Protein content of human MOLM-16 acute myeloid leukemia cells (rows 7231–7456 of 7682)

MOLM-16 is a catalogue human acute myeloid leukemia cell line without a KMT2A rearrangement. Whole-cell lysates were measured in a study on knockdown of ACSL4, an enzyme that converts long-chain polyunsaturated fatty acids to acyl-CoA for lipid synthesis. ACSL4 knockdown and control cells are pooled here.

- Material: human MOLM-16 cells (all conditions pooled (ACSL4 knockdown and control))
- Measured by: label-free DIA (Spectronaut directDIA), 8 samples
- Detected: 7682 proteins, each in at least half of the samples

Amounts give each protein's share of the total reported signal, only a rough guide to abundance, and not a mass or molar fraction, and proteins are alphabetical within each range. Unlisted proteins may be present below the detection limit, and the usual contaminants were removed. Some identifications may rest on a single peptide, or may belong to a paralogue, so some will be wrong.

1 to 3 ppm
{"gene": "ABHD3", "protein id": "Q8WU67", "protein": "Phospholipase ABHD3"}
{"gene": "ADGRE2", "protein id": "Q9UHX3", "protein": "Adhesion G protein-coupled receptor E2"}
{"gene": "AFAP1L1", "protein id": "Q8TED9", "protein": "Actin filament-associated protein 1-like 1"}
{"gene": "AGO4", "protein id": "Q9HCK5", "protein": "Protein argonaute-4"}
{"gene": "AGTPBP1", "protein id": "Q9UPW5", "protein": "Cytosolic carboxypeptidase 1"}
{"gene": "APOBR", "protein id": "Q0VD83", "protein": "Apolipoprotein B receptor"}
{"gene": "ASXL1", "protein id": "Q8IXJ9", "protein": "Polycomb group protein ASXL1"}
{"gene": "ATL1", "protein id": "Q8WXF7", "protein": "Atlastin-1"}
{"gene": "ATXN7", "protein id": "O15265", "protein": "Ataxin-7"}
{"gene": "B4GALT5", "protein id": "O43286", "protein": "Beta-1,4-galactosyltransferase 5"}
{"gene": "BAG4", "protein id": "O95429", "protein": "BAG family molecular chaperone regulator 4"}
{"gene": "BAIAP2", "protein id": "Q9UQB8", "protein": "BAR/IMD domain-containing adapter protein 2"}
{"gene": "BDP1", "protein id": "A6H8Y1", "protein": "Transcription factor TFIIIB component B'' homolog"}
{"gene": "BIRC5", "protein id": "O15392", "protein": "Baculoviral IAP repeat-containing protein 5"}
{"gene": "BRAF", "protein id": "P15056", "protein": "Serine/threonine-protein kinase B-raf"}
{"gene": "BRWD3", "protein id": "Q6RI45", "protein": "Bromodomain and WD repeat-containing protein 3"}
{"gene": "BSN", "protein id": "Q9UPA5", "protein": "Protein bassoon"}
{"gene": "BTBD9", "protein id": "Q96Q07", "protein": "BTB/POZ domain-containing protein 9"}
{"gene": "C2CD2L", "protein id": "O14523", "protein": "Phospholipid transfer protein C2CD2L"}
{"gene": "C6orf136", "protein id": "Q5SQH8", "protein": "Uncharacterized protein C6orf136"}
{"gene": "C9orf72", "protein id": "Q96LT7", "protein": "Guanine nucleotide exchange factor C9orf72"}
{"gene": "CCDC8", "protein id": "Q9H0W5", "protein": "Coiled-coil domain-containing protein 8"}
{"gene": "CCDC85B", "protein id": "Q15834", "protein": "Coiled-coil domain-containing protein 85B"}
{"gene": "CCP110", "protein id": "O43303", "protein": "Centriolar coiled-coil protein of 110 kDa"}
{"gene": "CCPG1", "protein id": "Q9ULG6", "protein": "Cell cycle progression protein 1"}
{"gene": "CDC25C", "protein id": "P30307", "protein": "M-phase inducer phosphatase 3"}
{"gene": "CDC26", "protein id": "Q8NHZ8", "protein": "Anaphase-promoting complex subunit CDC26"}
{"gene": "CENPO", "protein id": "Q9BU64", "protein": "Centromere protein O"}
{"gene": "CEP78", "protein id": "Q5JTW2", "protein": "Centrosomal protein of 78 kDa"}
{"gene": "CEP95", "protein id": "Q96GE4", "protein": "Centrosomal protein of 95 kDa"}
{"gene": "CERS1", "protein id": "P27544", "protein": "Ceramide synthase 1"}
{"gene": "CERS4", "protein id": "Q9HA82", "protein": "Ceramide synthase 4"}
{"gene": "CES1", "protein id": "P23141", "protein": "Liver carboxylesterase 1"}
{"gene": "CES2", "protein id": "O00748", "protein": "Cocaine esterase"}
{"gene": "CKS2", "protein id": "P33552", "protein": "Cyclin-dependent kinases regulatory subunit 2"}
{"gene": "CLN8", "protein id": "Q9UBY8", "protein": "Protein CLN8"}
{"gene": "CLTB", "protein id": "P09497", "protein": "Clathrin light chain B"}
{"gene": "COMMD9", "protein id": "Q9P000", "protein": "COMM domain-containing protein 9"}
{"gene": "COMTD1", "protein id": "Q86VU5", "protein": "Catechol O-methyltransferase domain-containing protein 1"}
{"gene": "CPAP", "protein id": "Q9HC77", "protein": "Centrosomal P4.1-associated protein"}
{"gene": "CPNE7", "protein id": "Q9UBL6", "protein": "Copine-7"}
{"gene": "CSNK1G2", "protein id": "P78368", "protein": "Casein kinase I isoform gamma-2"}
{"gene": "CTIF", "protein id": "O43310", "protein": "CBP80/20-dependent translation initiation factor"}
{"gene": "CUEDC2", "protein id": "Q9H467", "protein": "CUE domain-containing protein 2"}
{"gene": "DCAF10", "protein id": "Q5QP82", "protein": "DDB1- and CUL4-associated factor 10"}
{"gene": "DCLRE1A", "protein id": "Q6PJP8", "protein": "DNA cross-link repair 1A protein"}
{"gene": "DEPDC1B", "protein id": "Q8WUY9", "protein": "DEP domain-containing protein 1B"}
{"gene": "DLX1/DLX6", "protein id": "P56177", "protein": "Homeobox protein DLX-1"}
{"gene": "DMWD", "protein id": "Q09019", "protein": "Dystrophia myotonica WD repeat-containing protein"}
{"gene": "DNAJA4", "protein id": "Q8WW22", "protein": "DnaJ homolog subfamily A member 4"}
{"gene": "DOK2", "protein id": "O60496", "protein": "Docking protein 2"}
{"gene": "DOT1L", "protein id": "Q8TEK3", "protein": "Histone-lysine N-methyltransferase, H3 lysine-79 specific"}
{"gene": "DPYSL3", "protein id": "Q14195", "protein": "Dihydropyrimidinase-related protein 3"}
{"gene": "DSTYK", "protein id": "Q6XUX3", "protein": "Dual serine/threonine and tyrosine protein kinase"}
{"gene": "DVL3", "protein id": "Q92997", "protein": "Segment polarity protein dishevelled homolog DVL-3"}
{"gene": "EEF2KMT", "protein id": "Q96G04", "protein": "Protein-lysine N-methyltransferase EEF2KMT"}
{"gene": "EID2", "protein id": "Q8N6I1", "protein": "EP300-interacting inhibitor of differentiation 2"}
{"gene": "ERCC8", "protein id": "Q13216", "protein": "DNA excision repair protein ERCC-8"}
{"gene": "EXO1", "protein id": "Q9UQ84", "protein": "Exonuclease 1"}
{"gene": "EXTL3", "protein id": "O43909", "protein": "Exostosin-like 3"}
{"gene": "FADS3", "protein id": "Q9Y5Q0", "protein": "Fatty acid desaturase 3"}
{"gene": "FAM193A", "protein id": "P78312", "protein": "Protein FAM193A"}
{"gene": "FBXL17", "protein id": "Q9UF56", "protein": "F-box/LRR-repeat protein 17"}
{"gene": "FBXL6", "protein id": "Q8N531", "protein": "F-box/LRR-repeat protein 6"}
{"gene": "FBXO5", "protein id": "Q9UKT4", "protein": "F-box only protein 5"}
{"gene": "FBXO6", "protein id": "Q9NRD1", "protein": "F-box only protein 6"}
{"gene": "FBXW11", "protein id": "Q9UKB1", "protein": "F-box/WD repeat-containing protein 11"}
{"gene": "FCHSD1", "protein id": "Q86WN1", "protein": "F-BAR and double SH3 domains protein 1"}
{"gene": "FHIP1B", "protein id": "Q8N612", "protein": "FHF complex subunit HOOK-interacting protein 1B"}
{"gene": "FLYWCH1", "protein id": "Q4VC44", "protein": "FLYWCH-type zinc finger-containing protein 1"}
{"gene": "GALNT6", "protein id": "Q8NCL4", "protein": "Polypeptide N-acetylgalactosaminyltransferase 6"}
{"gene": "GAMT", "protein id": "Q14353", "protein": "Guanidinoacetate N-methyltransferase"}
{"gene": "GBGT1", "protein id": "Q8N5D6", "protein": "Globoside alpha-1,3-N-acetylgalactosaminyltransferase 1"}
{"gene": "GLI3", "protein id": "P10071", "protein": "Transcriptional activator GLI3"}
{"gene": "GMCL1", "protein id": "Q96IK5", "protein": "Germ cell-less protein-like 1"}
{"gene": "GPAT3", "protein id": "Q53EU6", "protein": "Glycerol-3-phosphate acyltransferase 3"}
{"gene": "GPR108", "protein id": "Q9NPR9", "protein": "Protein GPR108"}
{"gene": "GYPC", "protein id": "P04921", "protein": "Glycophorin-C"}
{"gene": "HACE1", "protein id": "Q8IYU2", "protein": "E3 ubiquitin-protein ligase HACE1"}
{"gene": "HAUS7", "protein id": "Q99871", "protein": "HAUS augmin-like complex subunit 7"}
{"gene": "HBQ1", "protein id": "P09105", "protein": "Hemoglobin subunit theta-1"}
{"gene": "IL16", "protein id": "Q14005", "protein": "Pro-interleukin-16"}
{"gene": "INPP5A", "protein id": "Q14642", "protein": "Inositol polyphosphate-5-phosphatase A"}
{"gene": "IQGAP3", "protein id": "Q86VI3", "protein": "Ras GTPase-activating-like protein IQGAP3"}
{"gene": "IQSEC2", "protein id": "Q5JU85", "protein": "IQ motif and SEC7 domain-containing protein 2"}
{"gene": "ITGAL", "protein id": "P20701", "protein": "Integrin alpha-L"}
{"gene": "KCNJ14", "protein id": "Q9UNX9", "protein": "ATP-sensitive inward rectifier potassium channel 14"}
{"gene": "KDELR2", "protein id": "P33947", "protein": "ER lumen protein-retaining receptor 2"}
{"gene": "KIAA1586", "protein id": "Q9HCI6", "protein": "E3 SUMO-protein ligase KIAA1586"}
{"gene": "KIF18A", "protein id": "Q8NI77", "protein": "Kinesin-like protein KIF18A"}
{"gene": "KIF1A", "protein id": "Q12756", "protein": "Kinesin-like protein KIF1A"}
{"gene": "KIF1C", "protein id": "O43896", "protein": "Kinesin-like protein KIF1C"}
{"gene": "KIF21A", "protein id": "Q7Z4S6", "protein": "Kinesin-like protein KIF21A"}
{"gene": "KLHDC10", "protein id": "Q6PID8", "protein": "Kelch domain-containing protein 10"}
{"gene": "KLHL9", "protein id": "Q9P2J3", "protein": "Kelch-like protein 9"}
{"gene": "KRBA1", "protein id": "A5PL33", "protein": "Protein KRBA1"}
{"gene": "LRRC75A", "protein id": "Q8NAA5", "protein": "Leucine-rich repeat-containing protein 75A"}
{"gene": "LRRK2", "protein id": "Q5S007", "protein": "Leucine-rich repeat serine/threonine-protein kinase 2"}
{"gene": "LY75", "protein id": "O60449", "protein": "Lymphocyte antigen 75"}
{"gene": "MANEA", "protein id": "Q5SRI9", "protein": "Glycoprotein endo-alpha-1,2-mannosidase"}
{"gene": "MAP3K3", "protein id": "Q99759", "protein": "Mitogen-activated protein kinase kinase kinase 3"}
{"gene": "MAP3K6", "protein id": "O95382", "protein": "Mitogen-activated protein kinase kinase kinase 6"}
{"gene": "MGLL", "protein id": "Q99685", "protein": "Monoglyceride lipase"}
{"gene": "MLLT10", "protein id": "P55197", "protein": "Protein AF-10"}
{"gene": "MLLT11", "protein id": "Q13015", "protein": "Protein AF1q"}
{"gene": "MOB3B", "protein id": "Q86TA1", "protein": "MOB kinase activator 3B"}
{"gene": "MPLKIP", "protein id": "Q8TAP9", "protein": "M-phase-specific PLK1-interacting protein"}
{"gene": "MSH4", "protein id": "O15457", "protein": "MutS protein homolog 4"}
{"gene": "MTBP", "protein id": "Q96DY7", "protein": "Mdm2-binding protein"}
{"gene": "MYO9A", "protein id": "B2RTY4", "protein": "Unconventional myosin-IXa"}
{"gene": "NACC2", "protein id": "Q96BF6", "protein": "Nucleus accumbens-associated protein 2"}
{"gene": "NDST2", "protein id": "P52849", "protein": "Bifunctional heparan sulfate N-deacetylase/N-sulfotransferase 2"}
{"gene": "NECTIN1", "protein id": "Q15223", "protein": "Nectin-1"}
{"gene": "NOSTRIN", "protein id": "Q8IVI9", "protein": "Nostrin"}
{"gene": "NPL", "protein id": "Q9BXD5", "protein": "N-acetylneuraminate lyase"}
{"gene": "NT5C3B", "protein id": "Q969T7", "protein": "7-methylguanosine phosphate-specific 5'-nucleotidase"}
{"gene": "NUCB1", "protein id": "Q02818", "protein": "Nucleobindin-1"}
{"gene": "OSBPL7", "protein id": "Q9BZF2", "protein": "Oxysterol-binding protein-related protein 7"}
{"gene": "PCNX3", "protein id": "Q9H6A9", "protein": "Pecanex-like protein 3"}
{"gene": "PDLIM2", "protein id": "Q96JY6", "protein": "PDZ and LIM domain protein 2"}
{"gene": "PEA15", "protein id": "Q15121", "protein": "Astrocytic phosphoprotein PEA-15"}
{"gene": "PHF1", "protein id": "O43189", "protein": "PHD finger protein 1"}
{"gene": "PIGL", "protein id": "Q9Y2B2", "protein": "N-acetylglucosaminyl-phosphatidylinositol de-N-acetylase"}
{"gene": "PIGQ", "protein id": "Q9BRB3", "protein": "Phosphatidylinositol N-acetylglucosaminyltransferase subunit Q"}
{"gene": "PIK3R6", "protein id": "Q5UE93", "protein": "Phosphoinositide 3-kinase regulatory subunit 6"}
{"gene": "PLCG2", "protein id": "P16885", "protein": "1-phosphatidylinositol 4,5-bisphosphate phosphodiesterase gamma-2"}
{"gene": "PLXNA1", "protein id": "Q9UIW2", "protein": "Plexin-A1"}
{"gene": "PLXNC1", "protein id": "O60486", "protein": "Plexin-C1"}
{"gene": "POLL", "protein id": "Q9UGP5", "protein": "DNA polymerase lambda"}
{"gene": "POLR2D", "protein id": "O15514", "protein": "DNA-directed RNA polymerase II subunit RPB4"}
{"gene": "PRELID1", "protein id": "Q9Y255", "protein": "PRELI domain-containing protein 1, mitochondrial"}
{"gene": "PRR5", "protein id": "P85299", "protein": "Proline-rich protein 5"}
{"gene": "PTGFRN", "protein id": "Q9P2B2", "protein": "Prostaglandin F2 receptor negative regulator"}
{"gene": "PUDP", "protein id": "Q08623", "protein": "Pseudouridine-5'-phosphatase"}
{"gene": "RAB44", "protein id": "Q7Z6P3", "protein": "Ras-related protein Rab-44"}
{"gene": "RAD51D", "protein id": "O75771", "protein": "DNA repair protein RAD51 homolog 4"}
{"gene": "RAPGEF1", "protein id": "Q13905", "protein": "Rap guanine nucleotide exchange factor 1"}
{"gene": "RET", "protein id": "P07949", "protein": "Proto-oncogene tyrosine-protein kinase receptor Ret"}
{"gene": "RGPD1/RGPD2", "protein id": "P0DJD0", "protein": "RANBP2-like and GRIP domain-containing protein 1"}
{"gene": "RIC1", "protein id": "Q4ADV7", "protein": "Guanine nucleotide exchange factor subunit RIC1"}
{"gene": "RNASE1", "protein id": "P07998", "protein": "Ribonuclease pancreatic"}
{"gene": "RNF6", "protein id": "Q9Y252", "protein": "E3 ubiquitin-protein ligase RNF6"}
{"gene": "RPS6KC1", "protein id": "Q96S38", "protein": "Ribosomal protein S6 kinase delta-1"}
{"gene": "RSAD1", "protein id": "Q9HA92", "protein": "Radical S-adenosyl methionine domain-containing protein 1, mitochondrial"}
{"gene": "SARG", "protein id": "Q9BW04", "protein": "Specifically androgen-regulated gene protein"}
{"gene": "SASH3", "protein id": "O75995", "protein": "SAM and SH3 domain-containing protein 3"}
{"gene": "SATB1", "protein id": "Q01826", "protein": "DNA-binding protein SATB1"}
{"gene": "SCLT1", "protein id": "Q96NL6", "protein": "Sodium channel and clathrin linker 1"}
{"gene": "SEL1L3", "protein id": "Q68CR1", "protein": "Protein sel-1 homolog 3"}
{"gene": "SEMA4C", "protein id": "Q9C0C4", "protein": "Semaphorin-4C"}
{"gene": "SEMA7A", "protein id": "O75326", "protein": "Semaphorin-7A"}
{"gene": "SERAC1", "protein id": "Q96JX3", "protein": "Protein SERAC1"}
{"gene": "SESTD1", "protein id": "Q86VW0", "protein": "SEC14 domain and spectrin repeat-containing protein 1"}
{"gene": "SFR1", "protein id": "Q86XK3", "protein": "Swi5-dependent recombination DNA repair protein 1 homolog"}
{"gene": "SGO1", "protein id": "Q5FBB7", "protein": "Shugoshin 1"}
{"gene": "SH2D4A", "protein id": "Q9H788", "protein": "SH2 domain-containing protein 4A"}
{"gene": "SHARPIN", "protein id": "Q9H0F6", "protein": "Sharpin"}
{"gene": "SLC16A3", "protein id": "O15427", "protein": "Monocarboxylate transporter 4"}
{"gene": "SLC19A2", "protein id": "O60779", "protein": "Thiamine transporter 1"}
{"gene": "SLC26A2", "protein id": "P50443", "protein": "Sulfate transporter"}
{"gene": "SLC2A9", "protein id": "Q9NRM0", "protein": "Solute carrier family 2, facilitated glucose transporter member 9"}
{"gene": "SLC6A6", "protein id": "P31641", "protein": "Sodium- and chloride-dependent taurine transporter"}
{"gene": "SMIM24", "protein id": "O75264", "protein": "Small integral membrane protein 24"}
{"gene": "SNX33", "protein id": "Q8WV41", "protein": "Sorting nexin-33"}
{"gene": "SPICE1", "protein id": "Q8N0Z3", "protein": "Spindle and centriole-associated protein 1"}
{"gene": "SPIN2A/SPIN2B", "protein id": "Q99865", "protein": "Spindlin-2A"}
{"gene": "SRD5A3", "protein id": "Q9H8P0", "protein": "Polyprenal reductase"}
{"gene": "SREK1IP1", "protein id": "Q8N9Q2", "protein": "Protein SREK1IP1"}
{"gene": "SRGAP1", "protein id": "Q7Z6B7", "protein": "SLIT-ROBO Rho GTPase-activating protein 1"}
{"gene": "STAR", "protein id": "P49675", "protein": "Steroidogenic acute regulatory protein, mitochondrial"}
{"gene": "STX3", "protein id": "Q13277", "protein": "Syntaxin-3"}
{"gene": "SULT1A2", "protein id": "P50226", "protein": "Sulfotransferase 1A2"}
{"gene": "TATDN2", "protein id": "Q93075", "protein": "3'-5' RNA nuclease TATDN2"}
{"gene": "TIMM9", "protein id": "Q9Y5J7", "protein": "Mitochondrial import inner membrane translocase subunit Tim9"}
{"gene": "TMEM145", "protein id": "Q8NBT3", "protein": "Transmembrane protein 145"}
{"gene": "TMEM14DP/TMEM14B", "protein id": "A8MWL7", "protein": "Transmembrane protein 14DP"}
{"gene": "TMEM186", "protein id": "Q96B77", "protein": "Transmembrane protein 186"}
{"gene": "TMEM39A", "protein id": "Q9NV64", "protein": "Transmembrane protein 39A"}
{"gene": "TMEM94", "protein id": "Q12767", "protein": "Transmembrane protein 94"}
{"gene": "TMTC3", "protein id": "Q6ZXV5", "protein": "Protein O-mannosyl-transferase TMTC3"}
{"gene": "TNRC18", "protein id": "O15417", "protein": "Trinucleotide repeat-containing gene 18 protein"}
{"gene": "TNRC6A", "protein id": "Q8NDV7", "protein": "Trinucleotide repeat-containing gene 6A protein"}
{"gene": "TOB2", "protein id": "Q14106", "protein": "Protein Tob2"}
{"gene": "TPGS1", "protein id": "Q6ZTW0", "protein": "Tubulin polyglutamylase complex subunit 1"}
{"gene": "TRAF4", "protein id": "Q9BUZ4", "protein": "TNF receptor-associated factor 4"}
{"gene": "TRANK1", "protein id": "O15050", "protein": "TPR and ankyrin repeat-containing protein 1"}
{"gene": "TRMT44", "protein id": "Q8IYL2", "protein": "Probable tRNA (uracil-O(2)-)-methyltransferase"}
{"gene": "TRPM7", "protein id": "Q96QT4", "protein": "Transient receptor potential cation channel subfamily M member 7"}
{"gene": "TSC1", "protein id": "Q92574", "protein": "Hamartin"}
{"gene": "TSPYL2", "protein id": "Q9H2G4", "protein": "Testis-specific Y-encoded-like protein 2"}
{"gene": "TTC28", "protein id": "Q96AY4", "protein": "Tetratricopeptide repeat protein 28"}
{"gene": "UBE2B", "protein id": "P63146", "protein": "Ubiquitin-conjugating enzyme E2 B"}
{"gene": "UBL3", "protein id": "O95164", "protein": "Ubiquitin-like protein 3"}
{"gene": "UBXN8", "protein id": "O00124", "protein": "UBX domain-containing protein 8"}
{"gene": "UNC13C", "protein id": "Q8NB66", "protein": "Protein unc-13 homolog C"}
{"gene": "UNC93B1", "protein id": "Q9H1C4", "protein": "Protein unc-93 homolog B1"}
{"gene": "USP37", "protein id": "Q86T82", "protein": "Ubiquitin carboxyl-terminal hydrolase 37"}
{"gene": "USP40", "protein id": "Q9NVE5", "protein": "Ubiquitin carboxyl-terminal hydrolase 40"}
{"gene": "WDFY4", "protein id": "Q6ZS81", "protein": "WD repeat- and FYVE domain-containing protein 4"}
{"gene": "WWC3", "protein id": "Q9ULE0", "protein": "Protein WWC3"}
{"gene": "YIPF1", "protein id": "Q9Y548", "protein": "Protein YIPF1"}
{"gene": "ZBTB17", "protein id": "Q13105", "protein": "Zinc finger and BTB domain-containing protein 17"}
{"gene": "ZBTB7B", "protein id": "O15156", "protein": "Zinc finger and BTB domain-containing protein 7B"}
{"gene": "ZC3H3", "protein id": "Q8IXZ2", "protein": "Zinc finger CCCH domain-containing protein 3"}
{"gene": "ZFAND2B", "protein id": "Q8WV99", "protein": "AN1-type zinc finger protein 2B"}
{"gene": "ZFAND5", "protein id": "O76080", "protein": "AN1-type zinc finger protein 5"}
{"gene": "ZFP36L2", "protein id": "P47974", "protein": "mRNA decay activator protein ZFP36L2"}
{"gene": "ZFY/ZFX", "protein id": "P08048", "protein": "Zinc finger Y-chromosomal protein"}
{"gene": "ZIK1", "protein id": "Q3SY52", "protein": "Zinc finger protein interacting with ribonucleoprotein K"}
{"gene": "ZMAT2", "protein id": "Q96NC0", "protein": "Zinc finger matrin-type protein 2"}
{"gene": "ZNF131", "protein id": "P52739", "protein": "Zinc finger protein 131"}
{"gene": "ZNF134", "protein id": "P52741", "protein": "Zinc finger protein 134"}
{"gene": "ZNF264", "protein id": "O43296", "protein": "Zinc finger protein 264"}
{"gene": "ZNF3", "protein id": "P17036", "protein": "Zinc finger protein 3"}
{"gene": "ZNF304", "protein id": "Q9HCX3", "protein": "Zinc finger protein 304"}
{"gene": "ZNF358", "protein id": "Q9NW07", "protein": "Zinc finger protein 358"}
{"gene": "ZNF44", "protein id": "P15621", "protein": "Zinc finger protein 44"}
{"gene": "ZNF486", "protein id": "Q96H40", "protein": "Zinc finger protein 486"}
{"gene": "ZNF569", "protein id": "Q5MCW4", "protein": "Zinc finger protein 569"}
{"gene": "ZNF664", "protein id": "Q8N3J9", "protein": "Zinc finger protein 664"}
{"gene": "ZNF675", "protein id": "Q8TD23", "protein": "Zinc finger protein 675"}
{"gene": "ZNF709", "protein id": "Q8N972", "protein": "Zinc finger protein 709"}
{"gene": "ZNF736", "protein id": "B4DX44", "protein": "Zinc finger protein 736"}
{"gene": "ZNF746/ZNF783/ZNF767P", "protein id": "Q6NUN9", "protein": "Zinc finger protein 746"}
{"gene": "ZNF770", "protein id": "Q6IQ21", "protein": "Zinc finger protein 770"}
{"gene": "ZSWIM1", "protein id": "Q9BR11", "protein": "Zinc finger SWIM domain-containing protein 1"}